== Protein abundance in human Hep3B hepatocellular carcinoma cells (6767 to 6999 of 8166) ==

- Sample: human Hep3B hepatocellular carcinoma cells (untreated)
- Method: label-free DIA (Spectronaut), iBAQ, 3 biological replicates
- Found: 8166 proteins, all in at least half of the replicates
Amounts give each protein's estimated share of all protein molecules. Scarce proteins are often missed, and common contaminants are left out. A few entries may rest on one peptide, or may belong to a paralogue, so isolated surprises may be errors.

{"Gene name": "BCL3", "Accession": "P20749", "Abundance (ppm)": 1, "Found in": "3/3"}
{"Gene name": "CA5B", "Accession": "Q9Y2D0", "Abundance (ppm)": 1, "Found in": "3/3"}
{"Gene name": "PPP1R35", "Accession": "Q8TAP8", "Abundance (ppm)": 1, "Found in": "3/3"}
{"Gene name": "ADH4", "Accession": "P08319", "Abundance (ppm)": 1, "Found in": "3/3"}
{"Gene name": "RNF123", "Accession": "Q5XPI4", "Abundance (ppm)": 1, "Found in": "3/3"}
{"Gene name": "STARD13", "Accession": "Q9Y3M8", "Abundance (ppm)": 1, "Found in": "3/3"}
{"Gene name": "ARMCX1", "Accession": "Q9P291", "Abundance (ppm)": 1, "Found in": "2/3"}
{"Gene name": "PARP4", "Accession": "Q9UKK3", "Abundance (ppm)": 1, "Found in": "3/3"}
{"Gene name": "MARVELD2", "Accession": "Q8N4S9", "Abundance (ppm)": 1, "Found in": "3/3"}
{"Gene name": "PTPRG", "Accession": "P23470", "Abundance (ppm)": 1, "Found in": "3/3"}
{"Gene name": "VLDLR", "Accession": "P98155", "Abundance (ppm)": 1, "Found in": "3/3"}
{"Gene name": "WDR37", "Accession": "Q9Y2I8", "Abundance (ppm)": 1, "Found in": "3/3"}
{"Gene name": "INPP5F", "Accession": "Q9Y2H2", "Abundance (ppm)": 1, "Found in": "3/3"}
{"Gene name": "LIAT1", "Accession": "Q6ZQX7", "Abundance (ppm)": 1, "Found in": "3/3"}
{"Gene name": "ESPL1", "Accession": "Q14674", "Abundance (ppm)": 1, "Found in": "3/3"}
{"Gene name": "SELENOK", "Accession": "Q9Y6D0", "Abundance (ppm)": 1, "Found in": "3/3"}
{"Gene name": "PPP1R13B", "Accession": "Q96KQ4", "Abundance (ppm)": 1, "Found in": "3/3"}
{"Gene name": "OGFOD3", "Accession": "Q6PK18", "Abundance (ppm)": 1, "Found in": "3/3"}
{"Gene name": "BIRC3", "Accession": "Q13489", "Abundance (ppm)": 1, "Found in": "3/3"}
{"Gene name": "LIMCH1", "Accession": "Q9UPQ0", "Abundance (ppm)": 1, "Found in": "3/3"}
{"Gene name": "S100A1", "Accession": "P23297", "Abundance (ppm)": 1, "Found in": "2/3"}
{"Gene name": "SLC1A3", "Accession": "P43003", "Abundance (ppm)": 0.99, "Found in": "3/3"}
{"Gene name": "PPM1L", "Accession": "Q5SGD2", "Abundance (ppm)": 0.99, "Found in": "3/3"}
{"Gene name": "ALKBH1", "Accession": "Q13686", "Abundance (ppm)": 0.99, "Found in": "3/3"}
{"Gene name": "SYP", "Accession": "P08247", "Abundance (ppm)": 0.99, "Found in": "2/3"}
{"Gene name": "CAND2", "Accession": "O75155", "Abundance (ppm)": 0.99, "Found in": "3/3"}
{"Gene name": "MAP3K2", "Accession": "Q9Y2U5", "Abundance (ppm)": 0.99, "Found in": "3/3"}
{"Gene name": "RAB11FIP5", "Accession": "Q9BXF6", "Abundance (ppm)": 0.99, "Found in": "3/3"}
{"Gene name": "CHFR", "Accession": "Q96EP1", "Abundance (ppm)": 0.99, "Found in": "3/3"}
{"Gene name": "SNAPC4", "Accession": "Q5SXM2", "Abundance (ppm)": 0.99, "Found in": "3/3"}
{"Gene name": "MBIP", "Accession": "Q9NS73", "Abundance (ppm)": 0.99, "Found in": "3/3"}
{"Gene name": "ZBED1", "Accession": "O96006", "Abundance (ppm)": 0.99, "Found in": "3/3"}
{"Gene name": "CEBPB", "Accession": "P17676", "Abundance (ppm)": 0.99, "Found in": "3/3"}
{"Gene name": "CFAP47", "Accession": "Q6ZTR5", "Abundance (ppm)": 0.99, "Found in": "3/3"}
{"Gene name": "TNFAIP8", "Accession": "O95379", "Abundance (ppm)": 0.99, "Found in": "3/3"}
{"Gene name": "CEP97", "Accession": "Q8IW35", "Abundance (ppm)": 0.99, "Found in": "2/3"}
{"Gene name": "UBR3", "Accession": "Q6ZT12", "Abundance (ppm)": 0.98, "Found in": "3/3"}
{"Gene name": "FREM2", "Accession": "Q5SZK8", "Abundance (ppm)": 0.98, "Found in": "3/3"}
{"Gene name": "DCUN1D4", "Accession": "Q92564", "Abundance (ppm)": 0.98, "Found in": "3/3"}
{"Gene name": "TTC21B", "Accession": "Q7Z4L5", "Abundance (ppm)": 0.98, "Found in": "3/3"}
{"Gene name": "TNIP1", "Accession": "Q15025", "Abundance (ppm)": 0.98, "Found in": "3/3"}
{"Gene name": "ABCC2", "Accession": "Q92887", "Abundance (ppm)": 0.98, "Found in": "3/3"}
{"Gene name": "SDHAF1", "Accession": "A6NFY7", "Abundance (ppm)": 0.98, "Found in": "3/3"}
{"Gene name": "LRG1", "Accession": "P02750", "Abundance (ppm)": 0.98, "Found in": "3/3"}
{"Gene name": "NR2C1", "Accession": "P13056", "Abundance (ppm)": 0.98, "Found in": "3/3"}
{"Gene name": "KLHL18", "Accession": "O94889", "Abundance (ppm)": 0.98, "Found in": "3/3"}
{"Gene name": "STARD4", "Accession": "Q96DR4", "Abundance (ppm)": 0.98, "Found in": "3/3"}
{"Gene name": "MLKL", "Accession": "Q8NB16", "Abundance (ppm)": 0.98, "Found in": "3/3"}
{"Gene name": "SNAP25", "Accession": "P60880", "Abundance (ppm)": 0.97, "Found in": "3/3"}
{"Gene name": "EAPP", "Accession": "Q56P03", "Abundance (ppm)": 0.97, "Found in": "3/3"}
{"Gene name": "PNMA1", "Accession": "Q8ND90", "Abundance (ppm)": 0.97, "Found in": "3/3"}
{"Gene name": "FARP2", "Accession": "O94887", "Abundance (ppm)": 0.97, "Found in": "3/3"}
{"Gene name": "SESN3", "Accession": "P58005", "Abundance (ppm)": 0.97, "Found in": "3/3"}
{"Gene name": "ZHX3", "Accession": "Q9H4I2", "Abundance (ppm)": 0.97, "Found in": "3/3"}
{"Gene name": "FBXO38", "Accession": "Q6PIJ6", "Abundance (ppm)": 0.97, "Found in": "3/3"}
{"Gene name": "CERS5", "Accession": "Q8N5B7", "Abundance (ppm)": 0.96, "Found in": "3/3"}
{"Gene name": "ANKRD30B", "Accession": "Q9BXX2", "Abundance (ppm)": 0.96, "Found in": "3/3"}
{"Gene name": "SNX13", "Accession": "Q9Y5W8", "Abundance (ppm)": 0.96, "Found in": "3/3"}
{"Gene name": "N4BP1", "Accession": "O75113", "Abundance (ppm)": 0.96, "Found in": "3/3"}
{"Gene name": "VCAN", "Accession": "P13611", "Abundance (ppm)": 0.96, "Found in": "3/3"}
{"Gene name": "INPP4A", "Accession": "Q96PE3", "Abundance (ppm)": 0.96, "Found in": "3/3"}
{"Gene name": "CDK10", "Accession": "Q15131", "Abundance (ppm)": 0.96, "Found in": "3/3"}
{"Gene name": "SLC26A6", "Accession": "Q9BXS9", "Abundance (ppm)": 0.96, "Found in": "2/3"}
{"Gene name": "SELENON", "Accession": "Q9NZV5", "Abundance (ppm)": 0.95, "Found in": "3/3"}
{"Gene name": "KDM5C", "Accession": "P41229", "Abundance (ppm)": 0.95, "Found in": "3/3"}
{"Gene name": "PRRT1B", "Accession": "A0A1B0GWB2", "Abundance (ppm)": 0.95, "Found in": "3/3"}
{"Gene name": "PENK", "Accession": "P01210", "Abundance (ppm)": 0.95, "Found in": "3/3"}
{"Gene name": "ZNF48", "Accession": "Q96MX3", "Abundance (ppm)": 0.95, "Found in": "3/3"}
{"Gene name": "TBCK", "Accession": "Q8TEA7", "Abundance (ppm)": 0.95, "Found in": "3/3"}
{"Gene name": "ADAT2", "Accession": "Q7Z6V5", "Abundance (ppm)": 0.95, "Found in": "3/3"}
{"Gene name": "KDM5B", "Accession": "Q9UGL1", "Abundance (ppm)": 0.94, "Found in": "3/3"}
{"Gene name": "SLC25A26", "Accession": "Q70HW3", "Abundance (ppm)": 0.94, "Found in": "3/3"}
{"Gene name": "MITD1", "Accession": "Q8WV92", "Abundance (ppm)": 0.94, "Found in": "3/3"}
{"Gene name": "DNAJC25", "Accession": "Q9H1X3", "Abundance (ppm)": 0.94, "Found in": "3/3"}
{"Gene name": "RUSC1", "Accession": "Q9BVN2", "Abundance (ppm)": 0.94, "Found in": "3/3"}
{"Gene name": "LAPTM4A", "Accession": "Q15012", "Abundance (ppm)": 0.94, "Found in": "3/3"}
{"Gene name": "ADARB1", "Accession": "P78563", "Abundance (ppm)": 0.93, "Found in": "3/3"}
{"Gene name": "DHDDS", "Accession": "Q86SQ9", "Abundance (ppm)": 0.93, "Found in": "3/3"}
{"Gene name": "RARRES2", "Accession": "Q99969", "Abundance (ppm)": 0.93, "Found in": "2/3"}
{"Gene name": "SLC2A8", "Accession": "Q9NY64", "Abundance (ppm)": 0.93, "Found in": "3/3"}
{"Gene name": "SNX14", "Accession": "Q9Y5W7", "Abundance (ppm)": 0.93, "Found in": "3/3"}
{"Gene name": "POLG2", "Accession": "Q9UHN1", "Abundance (ppm)": 0.93, "Found in": "2/3"}
{"Gene name": "CTNNA2", "Accession": "P26232", "Abundance (ppm)": 0.93, "Found in": "3/3"}
{"Gene name": "AXL", "Accession": "P30530", "Abundance (ppm)": 0.92, "Found in": "3/3"}
{"Gene name": "C11orf52", "Accession": "Q96A22", "Abundance (ppm)": 0.92, "Found in": "3/3"}
{"Gene name": "WWTR1", "Accession": "Q9GZV5", "Abundance (ppm)": 0.92, "Found in": "2/3"}
{"Gene name": "DENND11", "Accession": "A4D1U4", "Abundance (ppm)": 0.92, "Found in": "3/3"}
{"Gene name": "RHOD", "Accession": "O00212", "Abundance (ppm)": 0.92, "Found in": "3/3"}
{"Gene name": "UGCG", "Accession": "Q16739", "Abundance (ppm)": 0.92, "Found in": "3/3"}
{"Gene name": "NDUFAF8", "Accession": "A1L188", "Abundance (ppm)": 0.92, "Found in": "3/3"}
{"Gene name": "COX6A1", "Accession": "P12074", "Abundance (ppm)": 0.92, "Found in": "2/3"}
{"Gene name": "MAF1", "Accession": "Q9H063", "Abundance (ppm)": 0.92, "Found in": "3/3"}
{"Gene name": "VCPKMT", "Accession": "Q9H867", "Abundance (ppm)": 0.92, "Found in": "3/3"}
{"Gene name": "DHX32", "Accession": "Q7L7V1", "Abundance (ppm)": 0.92, "Found in": "3/3"}
{"Gene name": "ABCC5", "Accession": "O15440", "Abundance (ppm)": 0.91, "Found in": "3/3"}
{"Gene name": "SLC25A29", "Accession": "Q8N8R3", "Abundance (ppm)": 0.91, "Found in": "3/3"}
{"Gene name": "VANGL1", "Accession": "Q8TAA9", "Abundance (ppm)": 0.91, "Found in": "3/3"}
{"Gene name": "SNED1", "Accession": "Q8TER0", "Abundance (ppm)": 0.91, "Found in": "3/3"}
{"Gene name": "ANKRD13D", "Accession": "Q6ZTN6", "Abundance (ppm)": 0.91, "Found in": "3/3"}
{"Gene name": "FRS2", "Accession": "Q8WU20", "Abundance (ppm)": 0.91, "Found in": "3/3"}
{"Gene name": "YEATS2", "Accession": "Q9ULM3", "Abundance (ppm)": 0.91, "Found in": "3/3"}
{"Gene name": "MEF2C", "Accession": "Q06413", "Abundance (ppm)": 0.91, "Found in": "3/3"}
{"Gene name": "PRSS23", "Accession": "O95084", "Abundance (ppm)": 0.91, "Found in": "3/3"}
{"Gene name": "NFKBIL1", "Accession": "Q9UBC1", "Abundance (ppm)": 0.9, "Found in": "3/3"}
{"Gene name": "CUEDC1", "Accession": "Q9NWM3", "Abundance (ppm)": 0.9, "Found in": "3/3"}
{"Gene name": "SYNE1", "Accession": "Q8NF91", "Abundance (ppm)": 0.9, "Found in": "3/3"}
{"Gene name": "CYGB", "Accession": "Q8WWM9", "Abundance (ppm)": 0.9, "Found in": "3/3"}
{"Gene name": "PPP1R37", "Accession": "O75864", "Abundance (ppm)": 0.9, "Found in": "3/3"}
{"Gene name": "EMSY", "Accession": "Q7Z589", "Abundance (ppm)": 0.89, "Found in": "3/3"}
{"Gene name": "CALCOCO1", "Accession": "Q9P1Z2", "Abundance (ppm)": 0.89, "Found in": "3/3"}
{"Gene name": "NAB1", "Accession": "Q13506", "Abundance (ppm)": 0.89, "Found in": "3/3"}
{"Gene name": "RNF138", "Accession": "Q8WVD3", "Abundance (ppm)": 0.89, "Found in": "3/3"}
{"Gene name": "SPP2", "Accession": "Q13103", "Abundance (ppm)": 0.89, "Found in": "3/3"}
{"Gene name": "ZNF813", "Accession": "Q6ZN06", "Abundance (ppm)": 0.89, "Found in": "3/3"}
{"Gene name": "LIMK2", "Accession": "P53671", "Abundance (ppm)": 0.89, "Found in": "3/3"}
{"Gene name": "DENND6A", "Accession": "Q8IWF6", "Abundance (ppm)": 0.89, "Found in": "3/3"}
{"Gene name": "OTC", "Accession": "P00480", "Abundance (ppm)": 0.89, "Found in": "2/3"}
{"Gene name": "CARD19", "Accession": "Q96LW7", "Abundance (ppm)": 0.89, "Found in": "3/3"}
{"Gene name": "MTUS1", "Accession": "Q9ULD2", "Abundance (ppm)": 0.89, "Found in": "3/3"}
{"Gene name": "EPM2A", "Accession": "B3EWF7", "Abundance (ppm)": 0.89, "Found in": "3/3"}
{"Gene name": "TWNK", "Accession": "Q96RR1", "Abundance (ppm)": 0.88, "Found in": "3/3"}
{"Gene name": "FIRRM", "Accession": "Q9NSG2", "Abundance (ppm)": 0.88, "Found in": "3/3"}
{"Gene name": "FERMT3", "Accession": "Q86UX7", "Abundance (ppm)": 0.88, "Found in": "3/3"}
{"Gene name": "TMEM59", "Accession": "Q9BXS4", "Abundance (ppm)": 0.88, "Found in": "3/3"}
{"Gene name": "OGFRL1", "Accession": "Q5TC84", "Abundance (ppm)": 0.88, "Found in": "3/3"}
{"Gene name": "BCL9", "Accession": "O00512", "Abundance (ppm)": 0.88, "Found in": "3/3"}
{"Gene name": "ORC1", "Accession": "Q13415", "Abundance (ppm)": 0.88, "Found in": "3/3"}
{"Gene name": "DOLPP1", "Accession": "Q86YN1", "Abundance (ppm)": 0.88, "Found in": "3/3"}
{"Gene name": "RGP1", "Accession": "Q92546", "Abundance (ppm)": 0.88, "Found in": "3/3"}
{"Gene name": "MTIF3", "Accession": "Q9H2K0", "Abundance (ppm)": 0.88, "Found in": "3/3"}
{"Gene name": "MTFMT", "Accession": "Q96DP5", "Abundance (ppm)": 0.88, "Found in": "3/3"}
{"Gene name": "CCND1", "Accession": "P24385", "Abundance (ppm)": 0.87, "Found in": "3/3"}
{"Gene name": "KIF20B", "Accession": "Q96Q89", "Abundance (ppm)": 0.87, "Found in": "3/3"}
{"Gene name": "WDR41", "Accession": "Q9HAD4", "Abundance (ppm)": 0.87, "Found in": "3/3"}
{"Gene name": "CLASRP", "Accession": "Q8N2M8", "Abundance (ppm)": 0.87, "Found in": "3/3"}
{"Gene name": "NMT2", "Accession": "O60551", "Abundance (ppm)": 0.87, "Found in": "3/3"}
{"Gene name": "SETD2", "Accession": "Q9BYW2", "Abundance (ppm)": 0.87, "Found in": "3/3"}
{"Gene name": "HDAC8", "Accession": "Q9BY41", "Abundance (ppm)": 0.87, "Found in": "3/3"}
{"Gene name": "ANKRD1", "Accession": "Q15327", "Abundance (ppm)": 0.87, "Found in": "3/3"}
{"Gene name": "MAGED4", "Accession": "Q96JG8", "Abundance (ppm)": 0.87, "Found in": "3/3"}
{"Gene name": "AFG1L", "Accession": "Q8WV93", "Abundance (ppm)": 0.87, "Found in": "3/3"}
{"Gene name": "CCDC92", "Accession": "Q53HC0", "Abundance (ppm)": 0.86, "Found in": "3/3"}
{"Gene name": "RB1CC1", "Accession": "Q8TDY2", "Abundance (ppm)": 0.86, "Found in": "3/3"}
{"Gene name": "RSPRY1", "Accession": "Q96DX4", "Abundance (ppm)": 0.86, "Found in": "3/3"}
{"Gene name": "PDSS1", "Accession": "Q5T2R2", "Abundance (ppm)": 0.86, "Found in": "3/3"}
{"Gene name": "FAM89A", "Accession": "Q96GI7", "Abundance (ppm)": 0.86, "Found in": "3/3"}
{"Gene name": "GEN1", "Accession": "Q17RS7", "Abundance (ppm)": 0.86, "Found in": "3/3"}
{"Gene name": "GGACT", "Accession": "Q9BVM4", "Abundance (ppm)": 0.86, "Found in": "3/3"}
{"Gene name": "REX1BD", "Accession": "Q96EN9", "Abundance (ppm)": 0.86, "Found in": "3/3"}
{"Gene name": "C3orf33", "Accession": "Q6P1S2", "Abundance (ppm)": 0.86, "Found in": "3/3"}
{"Gene name": "SLC35A3", "Accession": "Q9Y2D2", "Abundance (ppm)": 0.86, "Found in": "3/3"}
{"Gene name": "KIFAP3", "Accession": "Q92845", "Abundance (ppm)": 0.86, "Found in": "3/3"}
{"Gene name": "BARD1", "Accession": "Q99728", "Abundance (ppm)": 0.86, "Found in": "3/3"}
{"Gene name": "PLCH1", "Accession": "Q4KWH8", "Abundance (ppm)": 0.86, "Found in": "3/3"}
{"Gene name": "TAOK2", "Accession": "Q9UL54", "Abundance (ppm)": 0.85, "Found in": "3/3"}
{"Gene name": "APBB2", "Accession": "Q92870", "Abundance (ppm)": 0.85, "Found in": "3/3"}
{"Gene name": "MISP3", "Accession": "Q96FF7", "Abundance (ppm)": 0.85, "Found in": "3/3"}
{"Gene name": "FRY", "Accession": "Q5TBA9", "Abundance (ppm)": 0.85, "Found in": "3/3"}
{"Gene name": "TMEM132A", "Accession": "Q24JP5", "Abundance (ppm)": 0.85, "Found in": "3/3"}
{"Gene name": "PLEKHH2", "Accession": "Q8IVE3", "Abundance (ppm)": 0.85, "Found in": "3/3"}
{"Gene name": "DCUN1D3", "Accession": "Q8IWE4", "Abundance (ppm)": 0.85, "Found in": "3/3"}
{"Gene name": "PELI1", "Accession": "Q96FA3", "Abundance (ppm)": 0.85, "Found in": "3/3"}
{"Gene name": "SLC25A44", "Accession": "Q96H78", "Abundance (ppm)": 0.85, "Found in": "3/3"}
{"Gene name": "XPR1", "Accession": "Q9UBH6", "Abundance (ppm)": 0.85, "Found in": "3/3"}
{"Gene name": "ZNF93", "Accession": "P35789", "Abundance (ppm)": 0.85, "Found in": "3/3"}
{"Gene name": "ADCK5", "Accession": "Q3MIX3", "Abundance (ppm)": 0.85, "Found in": "3/3"}
{"Gene name": "TMEM37", "Accession": "Q8WXS4", "Abundance (ppm)": 0.85, "Found in": "3/3"}
{"Gene name": "TOR3A", "Accession": "Q9H497", "Abundance (ppm)": 0.85, "Found in": "3/3"}
{"Gene name": "CKMT1A", "Accession": "P12532", "Abundance (ppm)": 0.85, "Found in": "3/3"}
{"Gene name": "ABCC3", "Accession": "O15438", "Abundance (ppm)": 0.84, "Found in": "3/3"}
{"Gene name": "ERRFI1", "Accession": "Q9UJM3", "Abundance (ppm)": 0.84, "Found in": "3/3"}
{"Gene name": "ZNF106", "Accession": "Q9H2Y7", "Abundance (ppm)": 0.84, "Found in": "3/3"}
{"Gene name": "CRTC3", "Accession": "Q6UUV7", "Abundance (ppm)": 0.84, "Found in": "3/3"}
{"Gene name": "AKR1C4", "Accession": "P17516", "Abundance (ppm)": 0.84, "Found in": "3/3"}
{"Gene name": "TMEM161A", "Accession": "Q9NX61", "Abundance (ppm)": 0.84, "Found in": "3/3"}
{"Gene name": "DMXL1", "Accession": "Q9Y485", "Abundance (ppm)": 0.84, "Found in": "3/3"}
{"Gene name": "SLC7A2", "Accession": "P52569", "Abundance (ppm)": 0.83, "Found in": "3/3"}
{"Gene name": "HMG20B", "Accession": "Q9P0W2", "Abundance (ppm)": 0.83, "Found in": "3/3"}
{"Gene name": "TRIT1", "Accession": "Q9H3H1", "Abundance (ppm)": 0.83, "Found in": "3/3"}
{"Gene name": "LAMB3", "Accession": "Q13751", "Abundance (ppm)": 0.83, "Found in": "3/3"}
{"Gene name": "PAQR9", "Accession": "Q6ZVX9", "Abundance (ppm)": 0.83, "Found in": "3/3"}
{"Gene name": "TSKU", "Accession": "Q8WUA8", "Abundance (ppm)": 0.83, "Found in": "2/3"}
{"Gene name": "FHOD1", "Accession": "Q9Y613", "Abundance (ppm)": 0.83, "Found in": "3/3"}
{"Gene name": "KAT6A", "Accession": "Q92794", "Abundance (ppm)": 0.83, "Found in": "3/3"}
{"Gene name": "PET117", "Accession": "Q6UWS5", "Abundance (ppm)": 0.83, "Found in": "2/3"}
{"Gene name": "SGK3", "Accession": "Q96BR1", "Abundance (ppm)": 0.83, "Found in": "3/3"}
{"Gene name": "RBBP8", "Accession": "Q99708", "Abundance (ppm)": 0.82, "Found in": "3/3"}
{"Gene name": "CSNK1G1", "Accession": "Q9HCP0", "Abundance (ppm)": 0.82, "Found in": "3/3"}
{"Gene name": "TTC7A", "Accession": "Q9ULT0", "Abundance (ppm)": 0.82, "Found in": "3/3"}
{"Gene name": "SECISBP2L", "Accession": "Q93073", "Abundance (ppm)": 0.82, "Found in": "3/3"}
{"Gene name": "FOXRED2", "Accession": "Q8IWF2", "Abundance (ppm)": 0.82, "Found in": "3/3"}
{"Gene name": "ABHD15", "Accession": "Q6UXT9", "Abundance (ppm)": 0.82, "Found in": "3/3"}
{"Gene name": "WWP2", "Accession": "O00308", "Abundance (ppm)": 0.82, "Found in": "3/3"}
{"Gene name": "MTFR2", "Accession": "Q6P444", "Abundance (ppm)": 0.82, "Found in": "3/3"}
{"Gene name": "MAN2A2", "Accession": "P49641", "Abundance (ppm)": 0.82, "Found in": "3/3"}
{"Gene name": "DNAI4", "Accession": "Q5VTH9", "Abundance (ppm)": 0.82, "Found in": "3/3"}
{"Gene name": "PHLDB3", "Accession": "Q6NSJ2", "Abundance (ppm)": 0.82, "Found in": "3/3"}
{"Gene name": "ZNF516", "Accession": "Q92618", "Abundance (ppm)": 0.81, "Found in": "3/3"}
{"Gene name": "VWA5B2", "Accession": "Q8N398", "Abundance (ppm)": 0.81, "Found in": "3/3"}
{"Gene name": "TUBGCP6", "Accession": "Q96RT7", "Abundance (ppm)": 0.81, "Found in": "3/3"}
{"Gene name": "AGAP1", "Accession": "Q9UPQ3", "Abundance (ppm)": 0.81, "Found in": "3/3"}
{"Gene name": "LYPD1", "Accession": "Q8N2G4", "Abundance (ppm)": 0.81, "Found in": "3/3"}
{"Gene name": "GSTM4", "Accession": "Q03013", "Abundance (ppm)": 0.81, "Found in": "3/3"}
{"Gene name": "SETX", "Accession": "Q7Z333", "Abundance (ppm)": 0.81, "Found in": "3/3"}
{"Gene name": "ANKRD27", "Accession": "Q96NW4", "Abundance (ppm)": 0.81, "Found in": "3/3"}
{"Gene name": "TUSC3", "Accession": "Q13454", "Abundance (ppm)": 0.81, "Found in": "3/3"}
{"Gene name": "SIN3B", "Accession": "O75182", "Abundance (ppm)": 0.81, "Found in": "3/3"}
{"Gene name": "HEXIM2", "Accession": "Q96MH2", "Abundance (ppm)": 0.81, "Found in": "3/3"}
{"Gene name": "E2F3", "Accession": "O00716", "Abundance (ppm)": 0.8, "Found in": "3/3"}
{"Gene name": "RUFY2", "Accession": "Q8WXA3", "Abundance (ppm)": 0.8, "Found in": "3/3"}
{"Gene name": "PHAF1", "Accession": "Q9BSU1", "Abundance (ppm)": 0.8, "Found in": "3/3"}
{"Gene name": "PIK3CB", "Accession": "P42338", "Abundance (ppm)": 0.8, "Found in": "3/3"}
{"Gene name": "ZBTB7B", "Accession": "O15156", "Abundance (ppm)": 0.8, "Found in": "3/3"}
{"Gene name": "ALG8", "Accession": "Q9BVK2", "Abundance (ppm)": 0.8, "Found in": "2/3"}
{"Gene name": "UIMC1", "Accession": "Q96RL1", "Abundance (ppm)": 0.8, "Found in": "3/3"}
{"Gene name": "DNAJB9", "Accession": "Q9UBS3", "Abundance (ppm)": 0.8, "Found in": "3/3"}
{"Gene name": "CHN2", "Accession": "P52757", "Abundance (ppm)": 0.8, "Found in": "3/3"}
{"Gene name": "LIN54", "Accession": "Q6MZP7", "Abundance (ppm)": 0.8, "Found in": "3/3"}
{"Gene name": "UNC13D", "Accession": "Q70J99", "Abundance (ppm)": 0.8, "Found in": "3/3"}
{"Gene name": "CROCC", "Accession": "Q5TZA2", "Abundance (ppm)": 0.8, "Found in": "3/3"}
{"Gene name": "RRAGA", "Accession": "Q7L523", "Abundance (ppm)": 0.8, "Found in": "3/3"}
{"Gene name": "ARID5B", "Accession": "Q14865", "Abundance (ppm)": 0.8, "Found in": "3/3"}
{"Gene name": "MYCBP2", "Accession": "O75592", "Abundance (ppm)": 0.8, "Found in": "3/3"}
{"Gene name": "JPH2", "Accession": "Q9BR39", "Abundance (ppm)": 0.8, "Found in": "2/3"}
{"Gene name": "NFX1", "Accession": "Q12986", "Abundance (ppm)": 0.79, "Found in": "3/3"}
{"Gene name": "WWC2", "Accession": "Q6AWC2", "Abundance (ppm)": 0.79, "Found in": "3/3"}
{"Gene name": "FBXW9", "Accession": "Q5XUX1", "Abundance (ppm)": 0.79, "Found in": "3/3"}
{"Gene name": "MT-ND2", "Accession": "P03891", "Abundance (ppm)": 0.79, "Found in": "3/3"}
{"Gene name": "CEP192", "Accession": "Q8TEP8", "Abundance (ppm)": 0.79, "Found in": "3/3"}
{"Gene name": "MFSD1", "Accession": "Q9H3U5", "Abundance (ppm)": 0.79, "Found in": "3/3"}
{"Gene name": "IFT140", "Accession": "Q96RY7", "Abundance (ppm)": 0.79, "Found in": "3/3"}
{"Gene name": "MED26", "Accession": "O95402", "Abundance (ppm)": 0.79, "Found in": "3/3"}
{"Gene name": "HERPUD2", "Accession": "Q9BSE4", "Abundance (ppm)": 0.79, "Found in": "3/3"}